Ruegeria strain MC0-A5 proteome after exposure to Acropora pruinosa coral tissue extract

Ruegeria is a coral-associated marine alphaproteobacterium. Strain MC0-A5 was isolated from coral mucus and serves as a comparison strain for a lineage thought to be evolving host dependency. Exponential-phase cultures were given macerated tissue extract from the coral Acropora pruinosa for 4 hours to mimic host-derived metabolites. The control received autoclaved, filtered seawater for the same time.

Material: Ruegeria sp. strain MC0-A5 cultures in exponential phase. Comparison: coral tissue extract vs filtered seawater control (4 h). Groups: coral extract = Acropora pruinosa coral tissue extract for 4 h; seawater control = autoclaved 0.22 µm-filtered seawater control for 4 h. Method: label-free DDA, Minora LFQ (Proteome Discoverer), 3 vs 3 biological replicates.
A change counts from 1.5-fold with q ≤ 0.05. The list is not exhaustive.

Of 2664 proteins tested, 70 were higher and 44 lower in “coral extract” than in “seawater control”.

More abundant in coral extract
Id	Protein name	Factor	Same direction in	q
A5_00616	Motility protein A	9.7-fold	3/3	0.03
A5_03321	Phosphogluconate dehydratase	8.6-fold	3/3	0.009
A5_01416	4-methylaminobutanoate oxidase (formaldehyde-forming)	8.2-fold	2/2	0.03
A5_01685	hypothetical protein	6.7-fold	3/3	0.02
A5_01868	UDP-4-amino-4-deoxy-L-arabinose--oxoglutarate aminotransferase	6.5-fold	3/3	0.03
B4_01361	NAD(P) transhydrogenase subunit beta	6.1-fold	3/3	0.03
A5_03470	L-threo-3-hydroxyaspartate ammonia-lyase	6-fold	3/3	0.04
A5_03918	2-methoxy-6-polyprenyl-1,4-benzoquinol methylase, mitochondrial	5.8-fold	3/3	0.02
A5_02794	Multidrug resistance protein MdtC	5.4-fold	3/3	0.05
A5_00214	Alpha-ketoglutaric semialdehyde dehydrogenase	5-fold	3/3	0.04
B4_02231	DNA-binding transcriptional regulator NtrC	4.9-fold	3/3	0.04
A5_02305	hypothetical protein	4.7-fold	3/3	0.04
B4_02759	Phosphogluconate dehydratase	4.5-fold	3/3	0.04
B4_04592	Nitrous-oxide reductase	4.5-fold	3/3	0.05
A5_01198	Long-chain-fatty-acid--CoA ligase	4.2-fold	3/3	0.04
A5_00629	sn-glycerol-3-phosphate import ATP-binding protein UgpC	4-fold	3/3	0.05
A5_01248	Tn3 family transposase TnXax1	4-fold	3/3	0.03
A5_02061	D-erythritol 1-phosphate dehydrogenase	3.8-fold	3/3	0.02
B4_01983	hypothetical protein	3.7-fold	3/3	0.04
A5_03931	hypothetical protein	3.6-fold	3/3	0.04
B4_01763	hypothetical protein	3.6-fold	3/3	0.05
A5_00715	hypothetical protein	3.6-fold	3/3	0.03
B4_02972	DNA topoisomerase 4 subunit A	3.5-fold	3/3	0.05
A5_02281	Regulator of sigma-E protease RseP	3.4-fold	3/3	0.04
A5_01700	UDP-N-acetylmuramate--L-alanine ligase	3.4-fold	3/3	0.04
A5_03364	hypothetical protein	3.4-fold	3/3	0.04
A5_00237	hypothetical protein	3.4-fold	3/3	0.04
BG7_00876	Lipoprotein-releasing system transmembrane protein LolE	3.3-fold	3/3	0.05
A5_04076	Glutathione import ATP-binding protein GsiA	3.2-fold	3/3	0.04
A5_01397	UDP-3-O-(3-hydroxymyristoyl)glucosamine N-acyltransferase	3.2-fold	3/3	0.04
A5_01857	Threonine--tRNA ligase	3-fold	3/3	0.04
A5_03463	3-hydroxydecanoyl-[acyl-carrier-protein] dehydratase	2.9-fold	3/3	0.05
A5_00723	D-3-phosphoglycerate dehydrogenase	2.9-fold	3/3	0.03
A5_01743	hypothetical protein	2.9-fold	3/3	0.04
A5_03322	Glucose-6-phosphate 1-dehydrogenase	2.7-fold	3/3	0.03
B4_03910	Succinate dehydrogenase flavoprotein subunit	2.7-fold	3/3	0.03
A5_02689	Dihydrolipoyl dehydrogenase	2.7-fold	3/3	0.04
B4_04285	Glutathione import ATP-binding protein GsiA	2.6-fold	3/3	0.05
A5_02154	Peroxiredoxin	2.5-fold	3/3	0.03
A5_02532	DNA-binding transcriptional regulator NtrC	2.5-fold	3/3	0.05
A5_01421	Inner membrane protein YibH	2.5-fold	3/3	0.05
B4_01640	Ketol-acid reductoisomerase (NADP(+))	2.5-fold	3/3	0.04
A5_03663	Dihydrolipoyl dehydrogenase 3	2.3-fold	3/3	0.04
A5_03499	Fatty acid oxidation complex subunit alpha	2.3-fold	3/3	0.05
A5_00236	Acetate kinase	2.3-fold	3/3	0.04
A5_04095	Bifunctional aspartate aminotransferase and L-aspartate beta-decarboxylase	2.3-fold	3/3	0.03
A5_01342	Oligo-1,6-glucosidase 1	2.2-fold	3/3	0.05
A5_02109	hypothetical protein	2.2-fold	3/3	0.04
A5_03478	hypothetical protein	2.2-fold	3/3	0.05
A5_02235	hypothetical protein	2.2-fold	3/3	0.04
A5_03417	hypothetical protein	2.1-fold	3/3	0.03
B4_01819	Peroxiredoxin	2.1-fold	3/3	0.05
A5_03940	hypothetical protein	2.1-fold	3/3	0.04
A5_02845	hypothetical protein	2-fold	3/3	0.04
A5_02410	Protein RecA	2-fold	3/3	0.04
A5_00701	Manganese-binding lipoprotein MntA	2-fold	3/3	0.04
A5_00188	Arsenite oxidase subunit AioA	2-fold	3/3	0.04
A5_04107	UDP-N-acetyl-D-glucosamine 6-dehydrogenase	2-fold	3/3	0.04
A5_02283	Outer membrane protein assembly factor BamA	2-fold	3/3	0.04
A5_01864	Poly(3-hydroxyalkanoate) polymerase subunit PhaC	1.9-fold	3/3	0.04
A5_04110	putative oxidoreductase	1.9-fold	3/3	0.04
A5_03362	hypothetical protein	1.9-fold	3/3	0.04
A5_01343	Maltose/maltodextrin import ATP-binding protein MalK	1.9-fold	3/3	0.05
A5_00692	Bifunctional purine biosynthesis protein PurH	1.9-fold	3/3	0.05
A5_02225	Transketolase 1	1.9-fold	3/3	0.04
BG7_01247	30S ribosomal protein S1	1.9-fold	3/3	0.04
A5_00303	Nitrous-oxide reductase	1.9-fold	3/3	0.04
B4_02894	30S ribosomal protein S1	1.8-fold	3/3	0.04
B4_03886	Dihydrolipoyl dehydrogenase 3	1.8-fold	3/3	0.05
B4_04435	Protein-export protein SecB	1.7-fold	3/3	0.05

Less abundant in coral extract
Id	Protein name	Factor	Same direction in	q
A5_01671	hypothetical protein	6-fold	3/3	0.04
A5_03078	Periplasmic murein peptide-binding protein	5.5-fold	3/3	0.03
B4_04388	hypothetical protein	5.2-fold	3/3	0.02
A5_03170	Phosphoglycolate phosphatase	4.8-fold	3/3	0.04
B4_01141	50S ribosomal protein L17	4.7-fold	3/3	0.04
BG7_03114	hypothetical protein	4.6-fold	2/2	0.04
A5_01176	hypothetical protein	3.5-fold	3/3	0.04
A5_01899	Modulator of FtsH protease HflK	3-fold	3/3	0.02
A5_00958	hypothetical protein	2.7-fold	3/3	0.04
A5_02511	hypothetical protein	2.5-fold	3/3	0.04
A5_01333	Bacterioferritin	2.5-fold	3/3	0.03
BG7_02272	hypothetical protein	2.4-fold	3/3	0.04
A5_02243	Cytochrome c-type biogenesis protein CcmH	2.4-fold	3/3	0.04
A5_02701	hypothetical protein	2.3-fold	3/3	0.04
A5_02683	hypothetical protein	2.3-fold	3/3	0.04
A5_01181	dTTP/UTP pyrophosphatase	2.3-fold	3/3	0.05
A5_03623	Fe/S biogenesis protein NfuA	2.2-fold	3/3	0.04
A5_03249	hypothetical protein	2.2-fold	3/3	0.04
A5_01806	hypothetical protein	2.2-fold	3/3	0.04
A5_02645	RNA polymerase-binding transcription factor DksA	2-fold	3/3	0.04
A5_02226	hypothetical protein	1.9-fold	3/3	0.04
A5_00652	HTH-type transcriptional regulator DmlR	1.9-fold	3/3	0.03
A5_00473	putative parvulin-type peptidyl-prolyl cis-trans isomerase	1.9-fold	3/3	0.04
A5_00438	Protein GrpE	1.9-fold	3/3	0.05
A5_02339	hypothetical protein	1.9-fold	3/3	0.03
A5_01891	hypothetical protein	1.9-fold	3/3	0.05
B4_02565	hypothetical protein	1.8-fold	3/3	0.04
A5_02800	Superoxide dismutase	1.8-fold	3/3	0.04
BG7_01625	Fe/S biogenesis protein NfuA	1.8-fold	3/3	0.04
A5_00148	3-mercaptopyruvate sulfurtransferase	1.7-fold	3/3	0.04
A5_00559	hypothetical protein	1.7-fold	3/3	0.03
A5_01041	putative phosphite transport system-binding protein PtxB	1.7-fold	3/3	0.03
B4_01597	hypothetical protein	1.7-fold	3/3	0.04
A5_00372	hypothetical protein	1.7-fold	3/3	0.04
A5_02750	Trigger factor	1.7-fold	3/3	0.04
A5_03506	Outer membrane transporter protein TsaT	1.7-fold	3/3	0.04
A5_03512	1,2-phenylacetyl-CoA epoxidase, subunit A	1.7-fold	3/3	0.04
A5_04280	Vitamin B12-binding protein	1.7-fold	3/3	0.04
A5_01411	putative bacterial non-heme ferritin	1.7-fold	3/3	0.05
A5_02806	hypothetical protein	1.7-fold	3/3	0.05
A5_00182	Iron uptake protein A1	1.6-fold	3/3	0.04
A5_02049	Outer membrane transporter protein TsaT	1.6-fold	3/3	0.05
B4_02700	Biotin carboxyl carrier protein of acetyl-CoA carboxylase	1.6-fold	3/3	0.04
A5_01719	hypothetical protein	1.5-fold	3/3	0.05

The flagellar motor protein MotA shows the largest rise. Phosphogluconate dehydratase of the Entner–Doudoroff pathway and nitrous-oxide reductase of denitrification also increase. Iron-storage bacterioferritin and a non-heme ferritin fall, along with the Fe/S biogenesis protein NfuA and superoxide dismutase.